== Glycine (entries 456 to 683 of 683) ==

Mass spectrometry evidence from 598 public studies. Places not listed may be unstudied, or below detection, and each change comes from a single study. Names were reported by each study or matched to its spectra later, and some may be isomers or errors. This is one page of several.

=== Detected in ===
• flag leaf (Triticum aestivum); 1 study
• seed (Vigna unguiculata); 1 study
• wine (Vitis vinifera); 1 study
• tadpole (Xenopus tropicalis); 1 study
• whole tadpole (Xenopus tropicalis); 1 study
• leaf (Zea mays with Cochliobolus heterostrophus); 1 study
• shoot (Zea mays); 1 study
• edible part (Zea mays); 1 study
• kernel (Zea mays); 1 study
• gut (microbial community with Mus musculus); 1 study
• small intestine contents (microbial community with Mus musculus); 1 study
• cecal contents (microbial community with Mus musculus); 1 study
• dental plaque (microbial community with Homo sapiens); 1 study
• cecal microbiota (microbial community); 1 study
• feces (microbial community with Canis lupus familiaris); 1 study
• small intestine lumen (microbial community with Homo sapiens); 1 study
• stool (microbial community with Homo sapiens); 1 study
• lake water (microbial community); 1 study
• coastal seawater (microbial community); 1 study
• open ocean seawater (microbial community); 1 study
• sea ice (microbial community); 1 study
• cultured cells (microbial community); 1 study
• surface seawater (microbial community); 1 study
• deep chlorophyll maximum (microbial community); 1 study
• lake water column (microbial community); 1 study
• oceanic water column (microbial community); 1 study

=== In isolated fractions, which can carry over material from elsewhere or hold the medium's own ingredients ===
• skeletal muscle, mitochondrial matrix (Mus musculus); 2 studies
• skeletal muscle, extramitochondrial buffer (Mus musculus); 2 studies
• HL-1 cells, culture medium (Mus musculus); 2 studies
• culture medium (Mus musculus); 2 studies
• cultured cells, culture medium (Acinetobacter johnsonii); 1 study
• cultured cells, culture medium (Acinetobacter radioresistens); 1 study
• leaf, apoplastic fluid (Arabidopsis thaliana); 1 study
• cultured cells, culture medium (Eggerthella lenta); 1 study
• cultured cells, ethyl acetate extract of culture broth (Escherichia coli); 1 study
• cultured cells, culture medium (Escherichia coli); 1 study
• breast milk, fat fraction (Homo sapiens); 1 study
• breast milk, skim fraction (Homo sapiens); 1 study
• endometrial mesenchymal stem cells, culture medium (Homo sapiens); 1 study
• HT-29 cells, culture medium (Homo sapiens); 1 study
• Caco-2 cells, culture medium (Homo sapiens); 1 study
• BT-474 cells, culture medium (Homo sapiens); 1 study
• culture medium (Homo sapiens); 1 study
• CAR-T cells, culture medium (Homo sapiens); 1 study
• erythrocyte culture medium, culture medium (Homo sapiens); 1 study
• erythrocyte culture medium, culture medium (Homo sapiens with Babesia divergens); 1 study
• lymphoblastoid cell lines, culture medium (Homo sapiens); 1 study
• neural progenitor cells, culture medium (Homo sapiens); 1 study
• skeletal muscle, mitochondria (Mus musculus); 1 study
• C2C12 myotubes, culture medium (Mus musculus); 1 study
• heart interstitial fluid, interstitial fluid (Mus musculus); 1 study
• kidney interstitial fluid, interstitial fluid (Mus musculus); 1 study
• liver interstitial fluid, interstitial fluid (Mus musculus); 1 study
• lung interstitial fluid, interstitial fluid (Mus musculus); 1 study
• mesenchymal stem cells, cytosol (Mus musculus); 1 study
• mesenchymal stem cells, mitochondria (Mus musculus); 1 study
• brain, tissue homogenate supernatant (Mus musculus with Staphylococcus aureus); 1 study
• galea, tissue homogenate supernatant (Mus musculus with Staphylococcus aureus); 1 study
• periprosthetic tissue, tissue homogenate supernatant (Mus musculus with Staphylococcus aureus); 1 study
• cultured cells, culture medium (Streptococcus mutans); 1 study
• HEC-1-A cells, culture medium (Streptococcus pyogenes with Homo sapiens); 1 study
• cultured cells, culture medium (Veillonella parvula); 1 study
• surface seawater, particulate matter (microbial community); 1 study
• reactor water, culture medium (microbial community); 1 study

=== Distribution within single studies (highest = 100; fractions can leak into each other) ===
• Canis lupus familiaris: ileum 100, duodenum 93, rectum 2, colon 2
• Mus musculus: medulla 100, pons 74, midbrain 51, cerebellum 44, down to olfactory bulb 33
• Mus musculus: lung 100, kidney 77, liver 35, heart 13
• Mus musculus: kidney interstitial fluid interstitial fluid 100, lung interstitial fluid interstitial fluid 49, liver interstitial fluid interstitial fluid 48, heart interstitial fluid interstitial fluid 20
• Homo sapiens: HK-2 cells 100, 786-M2A cells 14, 786-M1A cells 11, 786-O cells 9

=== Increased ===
• dimethyl-α-KG vs none, Idh3b siRNA, day 7 of differentiation — mouse 3T3-L1 cells — 1.6× (n=3)
• Tfam knockout vs wild type — FACS-sorted alveolar macrophages from bronchoalveolar lavage of adult mice — 1.5× (n=3)
• antiperspirant (day 1) vs no product — armpit skin surface secretions collected on cotton balls from adult volunteers — 6.1× (n=14)
• Ent2 knockout vs wild type, both with TNF-alpha, IL-1alpha and Forodesine — primary astrocytes cultured from brains of postnatal day 1 mice — 1.6× (n=7)
• glutamine deprivation (24 h) vs untreated — human BIN-67 ovarian cancer cells — 2.6× (n=4)
• vertical sleeve gastrectomy vs sham surgery, both refed for 2 hours — blood plasma of rats after vertical sleeve gastrectomy vs blood plasma of rats after sham surgery — 1.6× (n=6)
• LPS + IFN-gamma (18 h) vs untreated, in wild-type cells — bone marrow-derived macrophages from mice — 2× (n=4)
• 0.05 µM rotenone vs untreated (24 h) — human BT-474 breast cancer cells — 1.5× (n=3)
• metronidazole vs placebo, both on high-fat diet — cecal contents of 129S1/SvImJ mice — 5.3× (n=4)
• vancomycin vs placebo, both on high-fat diet — cecal contents of 129S1/SvImJ mice — 2.5× (n=4)
• DSS colitis (1.5% DSS for 5 days) vs control — cecal contents of C57BL/6 mice — 7.6× (n=5)
• amoxicillin vs vehicle — luminal contents of the cecum of C57BL/6 mice — 2.3× (n=6)
• LPM virulence-inducing medium (4 h) vs LB rich medium — Salmonella Typhimurium ATCC 14028 cells grown in Luria-Bertani medium — 2.1× (n=3)
• LPM virulence-inducing medium (20 h) vs LB rich medium — Salmonella Typhimurium ATCC 14028 cells grown in Luria-Bertani medium — 2.1× (n=3)
• ridA Rid2 Rid7 triple knockout vs wild type — Salmonella enterica serovar Typhimurium cells grown in M9 minimal medium — 2.5× (n=6)
• ridA knockout vs wild type — Salmonella enterica cells grown in M9 minimal medium — 2× (n=6)
• ridA Rid2 Rid7 triple knockout vs wild type — Salmonella enterica cells grown in M9 minimal medium — 3.8× (n=6)
• Noxa knockdown vs control lentivirus — human cultured cells stably transduced with lentivirus — 2× (n=3)
• ccpA mutant vs wild type, 3 h — Staphylococcus aureus UAMS-1 cells grown in TSB with 14 mM glucose — 1.7× (n=3)
• MOPS rich medium vs MOPS minimal medium, growth stages pooled — Escherichia coli BW25113 cells grown in MOPS rich medium vs Escherichia coli BW25113 cells grown in MOPS minimal medium with glucose — 15× (n=12)
• antibiotic mix plus Triton X-100 vs untreated — Breviolum minutum cultures (strain RT2) grown in F/2 medium — 1.5× (n=5)
• 48 h vs 6 h of growth in BHI-R medium — anaerobic liquid cultures of Eggerthella lenta (cells and medium) — 1.7× (n=3)
• 48 h vs 6 h of growth in CHG-R medium — anaerobic liquid cultures of Eggerthella lenta (cells and medium) — 1.8× (n=3)
• 48 h vs 6 h of growth in Mega medium — anaerobic liquid cultures of Fusobacterium nucleatum (cells and medium) — 1.7× (n=3)
• exclusive enteral nutrition diet vs omnivore diet — stool of healthy adult volunteers — 2× (n=10)
• age 2 months vs birth — feces of infants and young children — 2× (n=40)
• age 6 months vs birth — feces of infants and young children — 2.5× (n=40)
• age 24 months vs birth — feces of infants and young children — 1.7× (n=40)
• Altered Schaedler flora colonization vs germ-free — feces of adult male C57BL/6 mice — 2.1× (n=6)
• specific pathogen free microbiota vs germ-free — feces of adult male C57BL/6 mice — 3× (n=6)
• muscle insulin receptor knockout vs control, both saline-treated — gastrocnemius muscle of mice — 1.6× (n=5)
• hypoxia (2% O2) vs normoxia (21% O2) — human HCT-116 colorectal cancer cells, aqueous-phase metabolite extract — 1.8× (n=10)
• anoxia (0.1% O2) vs normoxia (21% O2) — human HCT-116 colorectal cancer cells, aqueous-phase metabolite extract — 1.6× (n=10)
• CHCHD10 S55L mutant vs wild type at 125 days — heart tissue of mice — 3.2× (n=6)
• CHCHD10 S55L mutant vs wild type at 225 days — heart tissue of mice — 3.3× (n=5)
• CHCHD10 S59L/+ knock-in vs wild type — heart of symptomatic mice — 1.8× (n=12)
• IDH1 R132H vs empty vector, both with DMSO — human HOG oligodendroglioma cells expressing IDH1 R132H vs human HOG oligodendroglioma cells expressing empty vector — 1.5× (n=8)
• DON vs untreated — HY19636 mouse pancreatic ductal adenocarcinoma cells — 2× (n=3)
• 1000 nM methotrexate (24 h) vs vehicle — human K562 cells — 1.6× (n=10)
• 100 nM folic acid for 8 days vs 2,000 nM folic acid — human K562 cells — 1.7× (n=3)
• 240 min vs baseline of perfusion, warm ischemia kidneys — perfusate of isolated pig kidneys perfused normothermically with autologous whole blood — 4.1× (n=6)
• 4 h of perfusion vs baseline in control kidneys — red blood cell based perfusate of isolated normothermically perfused pig kidneys — 9.9× (n=3)
• 4 h of perfusion vs baseline in warm ischemia kidneys — red blood cell based perfusate of isolated normothermically perfused pig kidneys — 7.3× (n=3)
• 4 h of perfusion vs baseline in cold ischemia kidneys — red blood cell based perfusate of isolated normothermically perfused pig kidneys — 6.9× (n=4)
• 60 min of perfusion vs baseline, kidneys donated after circulatory death — perfusate of normothermically perfused human kidneys donated after circulatory death and not used for transplantation — 3.5× (n=4)
• 2 h of perfusion vs baseline, kidneys donated after circulatory death — perfusate of normothermically perfused human kidneys donated after circulatory death and not used for transplantation — 3.3× (n=4)
• 4 h of perfusion vs baseline, kidneys donated after circulatory death — perfusate of normothermically perfused human kidneys donated after circulatory death and not used for transplantation — 3.1× (n=4)
• olaparib-resistant (T320) vs drug-naive parental, both off drug — human Kuramochi ovarian cancer cells adapted to 320 uM olaparib vs human Kuramochi ovarian cancer cells, drug-naive parental — 1.7× (n=3)
• green LED (524 nm) vs white fluorescent light, 1 day at 300 µmol/(m2 s) — third leaf of red leaf lettuce (cv. Banchu Red Fire) seedlings grown hydroponically — 1.6× (n=5)
• red LED (680 nm) vs white fluorescent light, 1 day at 300 µmol/(m2 s) — third leaf of red leaf lettuce (cv. Banchu Red Fire) seedlings grown hydroponically — 2.4× (n=5)
• drought for 12 days vs well-watered, wild type — rosette leaves of 3-week-old Arabidopsis thaliana Col-0 (DR5 line) plants — 1.6× (n=5)
• drought for 14 days vs well-watered, wild type — rosette leaves of 3-week-old Arabidopsis thaliana Col-0 (DR5 line) plants — 1.7× (n=5)
• drought for 12 days vs well-watered, hda6 mutant — rosette leaves of 3-week-old Arabidopsis thaliana Col-0 (DR5 line) plants — 1.6× (n=5)
• human amylin transgenic (HIP) vs wild type — liver of 1-year-old rats — 1.7× (n=10)
• day 1 vs day 7 after birth — liver of C57BL/6 mice — 3.3× (n=3)
• TCDD (30 µg/kg) vs vehicle in wild-type mice — liver of male wild-type C57BL/6N mice — 2.2× (n=5)
• TCDD (30 µg/kg) vs vehicle in PkmΔDRE mice — liver of male Pkm DRE-deletion (PkmΔDRE) mice — 2.6× (n=5)
• inosine vs vehicle, both in 2,000 nM folic acid — mouse erythroleukemia (MEL) cells — 1.6× (n=3)
• inosine vs vehicle, both in 100 nM folic acid — mouse erythroleukemia (MEL) cells — 1.9× (n=3)
• AICAR (500 nM) vs vehicle, both in 2000 nM folic acid — mouse erythroleukemia (MEL) cells — 2.2× (n=3)
• pollination vs no pollination at 2 days after anthesis, wild type — ovaries of Micro-Tom tomato plants — 2.6× (n=6)
• procera mutant vs wild type, 2 days after anthesis, no pollination — ovaries of Micro-Tom tomato plants — 3.7× (n=6)
• 42 days of cold storage vs 1 day — leukodepleted packed red blood cells from healthy adult donors in ACD-A/AS-3 additive solution, cold-stored — 1.5× (n=6)
• 35 °C vs 25 °C germination, both dark and 80% water — seeds of cowpea (Vigna unguiculata) — 3.7× (n=3)
• late (24 h) vs early (12 h) imbibition at 25°C — seeds of Lens culinaris cv. Anicia — 2.4× (n=3)
• late (24 h) vs early (8 h) imbibition at 30°C — seeds of Lens culinaris cv. Anicia — 1.9× (n=3)
• 12 h vs 2 min after shift from high CO2 to ambient air — shoots of 2-week-old Arabidopsis thaliana Col plants grown under high CO2 — 9.7× (n=3)
• 24 h vs 2 min after shift from high CO2 to ambient air — shoots of 2-week-old Arabidopsis thaliana Col plants grown under high CO2 — 4.5× (n=3)
• 12 h vs 2 min after shift from high CO2 to ambient air, cytGLYK line — shoots of 2-week-old Arabidopsis thaliana Col plants grown under high CO2 — 49× (n=3)
• 24 h vs 2 min after shift from high CO2 to ambient air, cytGLYK line — shoots of 2-week-old Arabidopsis thaliana Col plants grown under high CO2 — 30× (n=3)
• muscle insulin receptor and IGF-1 receptor double knockout vs control — skeletal muscle of mice — 2× (n=6)
• Berkeley sickle cell disease model vs wild type — spleen of aged C57BL/6 mice — 1.7× (n=8)
• E8I-Cre ATF4 transgene expression vs no-Cre control — CD3/CD28-activated OT-1 T cells from mouse splenocytes — 1.5× (n=4)
• sodium fluoroacetate (500 µM, 3 d) vs solvent control — Toxoplasma gondii tachyzoites grown in human myotube cultures and filter-purified — 2.1× (n=3)
• 22 h cold ischemia vs no ischemia, urine from second hour of perfusion — urine from isolated normothermically perfused pig kidneys — 2.5× (n=6)

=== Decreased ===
• MDI differentiation day 2 vs undifferentiated — mouse 3T3-L1 cells — 2.1× (n=3)
• MDI differentiation day 4 vs undifferentiated — mouse 3T3-L1 cells — 1.7× (n=3)
• MDI differentiation day 8 vs undifferentiated — mouse 3T3-L1 cells — 3× (n=3)
• Idh3b siRNA vs control siRNA, day 7 of differentiation — mouse 3T3-L1 cells — 2× (n=3)
• 786-M1A ccRCC cells vs HK2 renal epithelial cells — human 786-M1A clear cell renal carcinoma metastatic cells cultured in Plasmax with 2.5% FBS vs human HK2 renal proximal tubule epithelial cells cultured in Plasmax with 2.5% FBS — 6.1× (n=12)
• 786-M2A ccRCC cells vs HK2 renal epithelial cells — human 786-M2A clear cell renal carcinoma metastatic cells cultured in Plasmax with 2.5% FBS vs human HK2 renal proximal tubule epithelial cells cultured in Plasmax with 2.5% FBS — 5.3× (n=12)
• 786-O ccRCC cells vs HK2 renal epithelial cells — human 786-O clear cell renal carcinoma cells cultured in Plasmax with 2.5% FBS vs human HK2 renal proximal tubule epithelial cells cultured in Plasmax with 2.5% FBS — 7.9× (n=12)
• high-fat diet vs normal chow — blood plasma of adult male C57BL/6J mice — 1.9× (n=6)
• obesity without neuropathy vs lean controls — blood plasma of obese adults vs blood plasma of lean adults without neuropathy — 1.5× (n=43)
• obese with neuropathy vs lean controls — blood plasma of obese adults vs blood plasma of lean adults without neuropathy — 1.6× (n=43)
• high-dose glucagon vs placebo, both at 71 h of infusion — blood plasma of healthy adults with overweight or obesity — 1.7× (n=10)
• DCBI injury and hemorrhagic shock vs sham, 0 min after end of shock — plasma of male Yorkshire swine — 1.7× (n=5)
• trauma patients vs healthy volunteers — serum from adult volunteers vs serum from healthy adult volunteers — 1.7× (n=6)
• TgLC vs TgL mice after tamoxifen, both fed — serum of adult mice — 1.6× (n=4)
• cachectic vs non-cachectic C26 tumor, both on isocaloric feeding — serum of adult male CD2F1 mice bearing C26 colon carcinoma tumors — 1.5× (n=10)
• killed Listeria innocua (4 h) vs untreated — bone marrow-derived macrophages from mice — 1.6× (n=4)
• G6pd knockout vs G6pd control — activated splenic naive CD8+ T cells from male C57BL/6J mice, cultured with anti-CD3, anti-CD28 and IL-2 for 24 h — 2.1× (n=3)
• 30 h after C. difficile challenge vs before challenge — cecal content of cefoperazone-treated adult C57BL/6 mice — 2× (n=7)
• conventional microbiota vs germ-free — cecal contents of adult male Swiss Webster mice — 1.5× (n=3)
• Bacteroides thetaiotaomicron mono-colonization vs germ-free — cecal contents of adult male Swiss Webster mice — 2.2× (n=4)
• Clostridium sporogenes mono-colonization vs germ-free — cecal contents of adult male Swiss Webster mice — 2.9× (n=4)
• fiber-rich vs fiber-free diet, both colonized with 14SM — cecal contents of BALB/c mice colonized with a 14-member synthetic human gut microbiota — 3.7× (n=4)
• Fragile X syndrome vs typically developing — postmortem cortex of adult human males — 1.6× (n=6)
• VISA mutant 2 vs parent strain MM66 — cells of Staphylococcus aureus hVISA strain MM66 — 1.6× (n=3)
• OgdA/SsaD succinate-producing strain vs wild type — Synechococcus elongatus PCC 11801 cells grown at 1% CO2 — 1.6× (n=3)
• rapamycin vs DMSO, wild-type — Saccharomyces cerevisiae cells grown in YPAD medium — 2.8× (n=4)
• 0.15 mM MnCl2 vs untreated — Bacillus subtilis mneP mneS mutant cells grown in LB — 4× (n=3)
• 0.15 mM MnCl2 vs untreated — Bacillus subtilis yqgC sodA double mutant cells grown in LB — 4× (n=3)
• 0.15 mM MnCl2 for 60 min vs untreated, mneP mneS deletion — Bacillus subtilis CU1065 cells grown in LB — 1.8× (n=3)
• 0.15 mM MnCl2 for 60 min vs untreated, sodA deletion — Bacillus subtilis CU1065 cells grown in LB — 1.6× (n=3)
• 0.15 mM MnCl2 for 60 min vs untreated, yqgC deletion — Bacillus subtilis CU1065 cells grown in LB — 2.3× (n=3)
• isoflurane overdose vs cervical dislocation — epididymal white adipose tissue of adult male C57BL/6J mice — 2.1× (n=8)
• Bacteroides acidifaciens colonization vs germ-free — feces of germ-free C57BL/6 mice — 3× (n=4)
• clindamycin with placebo (end of 21-day treatment) vs baseline — feces of healthy adult domestic shorthair research cats — 2.4× (n=4)
• clindamycin with synbiotic (end of 21-day treatment) vs baseline — feces of healthy adult domestic shorthair research cats — 2.2× (n=7)
• Bacteroides thetaiotaomicron mono-colonization vs germ-free — feces of adult male Swiss Webster mice — 1.9× (n=4)
• Clostridium sporogenes mono-colonization vs germ-free — feces of adult male Swiss Webster mice — 1.7× (n=4)
• week 2 vs week 1 after diagnosis — stool of people with primary Clostridioides difficile infection — 1.7× (n=46)
• week 4 vs week 1 after diagnosis — stool of people with primary Clostridioides difficile infection — 1.8× (n=36)
• FoxO1 transgenic vs wild type — gastrocnemius muscle of 11-week-old male C57BL/6J mice — 2.3× (n=4)
• 48 h fasting vs control — gastrocnemius muscle of 4-month-old male C57BL/6J mice — 1.6× (n=4)
• new foragers vs newly emerged workers (day 0) — guts (crop removed) of Apis mellifera worker honeybees — 1.6× (n=11)
• experienced foragers vs newly emerged workers (day 0) — guts (crop removed) of Apis mellifera worker honeybees — 2× (n=11)
• human amylin transgenic (HIP) vs wild type — heart tissue of 1-year-old rats — 1.9× (n=8)
• SHIN1 (1.25 uM, 48 h) vs vehicle, both in 2000 nM folic acid — human K562 cells — 1.7× (n=3)
• 50 nM vs 2000 nM folic acid for 48 h — human K562 cells — 1.6× (n=3)
• 20 nM vs 2000 nM folic acid for 48 h — human K562 cells — 1.5× (n=3)
• 0 nM vs 2000 nM folic acid for 48 h — human K562 cells — 1.8× (n=3)
• GF109203X (5 µM, 6 days) vs vehicle, both in 100 nM folic acid — human K562 cells — 2.2× (n=4)
• warm ischemia vs control kidneys, at 1 h of perfusion — red blood cell based perfusate of isolated normothermically perfused pig kidneys — 1.5× (n=3)
• drought for 14 days vs well-watered, hda6 mutant — rosette leaves of 3-week-old Arabidopsis thaliana Col-0 (DR5 line) plants — 2.2× (n=4)
• day 21 vs day 7 after birth — liver of C57BL/6 mice — 4.5× (n=5)
• day 28 vs day 7 after birth — liver of C57BL/6 mice — 4.7× (n=5)
• day 56 vs day 7 after birth — liver of C57BL/6 mice — 6.5× (n=5)
• Fasnall (1 h) vs control — liver of adult female NSG mice — 1.5× (n=3)
• hSPAR overexpression vs empty vector — human MDA-MB-231 breast cancer cells — 2.1× (n=3)
• hSPAR-C overexpression vs empty vector — human MDA-MB-231 breast cancer cells — 2.1× (n=3)
• fluid shear stress (10 pulses) vs unsheared suspension control — human MDA-MB-231 breast cancer cells — 1.8× (n=4)
• GF109203X vs vehicle, both at 100 nM folic acid — mouse erythroleukemia (MEL) cells — 1.7× (n=4)
• BCS plus copper chloride vs BCS alone — human MOLT16 leukemia cells — 2.1× (n=3)
• Tug1 knockdown vs pLKO control — differentiated mouse podocyte cell line cells — 1.6× (n=3)
• rapamycin vs untreated, in Tsc1 knockout — FACS-sorted prominin-1-positive proximal tubule cells from kidneys of newborn (P0) mice — 1.9× (n=3)
• streptozotocin-induced diabetes (12 weeks) vs vehicle control — retina of C57BL/6 mice — 1.5× (n=5)
• 3 °C and salinity 21 vs 0 °C and salinity 35 — particulate matter from incubated surface seawater microbial community, western Antarctic Peninsula — 2.5× (n=3)
• anticyclonic vs cyclonic eddy center, 20 m above deep chlorophyll maximum — suspended particulate matter from the North Pacific Subtropical Gyre collected on 0.2 um filters — 4.1× (n=3)
• anticyclonic vs cyclonic eddy center, 10 m below deep chlorophyll maximum — suspended particulate matter from the North Pacific Subtropical Gyre collected on 0.2 um filters — 2.8× (n=3)
• nitrogen deficiency vs nitrogen sufficient, both well watered — shoots of Arabidopsis thaliana accession Col-0 — 6.5× (n=6)
• combined drought and nitrogen deficiency vs well watered nitrogen sufficient — shoots of Arabidopsis thaliana accession Col-0 — 3.4× (n=8)
• nitrogen deficiency vs nitrogen sufficient, both well watered — shoots of Arabidopsis thaliana accession Bur-0 — 9.4× (n=7)
• combined drought and nitrogen deficiency vs well watered nitrogen sufficient — shoots of Arabidopsis thaliana accession Bur-0 — 5× (n=7); this study has 2 more such comparisons
• CT26 tumor-bearing vs non-tumor-bearing — skeletal muscle of BALB/c mice — 3× (n=6)
• conventional microbiota vs germ-free — urine of adult male Swiss Webster mice — 1.7× (n=3)
• metformin treatment vs control — urine of healthy adult men — 1.5× (n=20)
• cows with metritis vs matched cows without metritis, on the day of metritis diagnosis — uterine fluid of Holstein dairy cows — 2.2× (n=52)

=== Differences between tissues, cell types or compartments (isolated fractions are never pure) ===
• colon vs ileum — intestinal contents of healthy adult dogs — 24× lower (n=6)
• kidney vs heart — Mus musculus — 4.2× higher (n=8)
• kidney vs heart interstitial fluid — Mus musculus interstitial fluid — 3.8× higher (n=8)
• liver vs heart — Mus musculus — 2.1× higher (n=8)
• liver vs heart interstitial fluid — Mus musculus interstitial fluid — 1.7× higher (n=8)
• lung vs heart — Mus musculus — 7.6× higher (n=7)
• lung vs heart interstitial fluid — Mus musculus interstitial fluid — 3.1× higher (n=8)
• deep chlorophyll maximum vs surface — suspended particulate matter from the North Pacific Subtropical Gyre collected on 0.2 um filters — 1.6× higher (n=33)
• 175 m vs deep chlorophyll maximum — suspended particulate matter from the North Pacific Subtropical Gyre collected on 0.2 um filters — 4.6× lower (n=33)
• tumor interstitial fluid vs plasma — Mus musculus — 6.3× higher (n=14)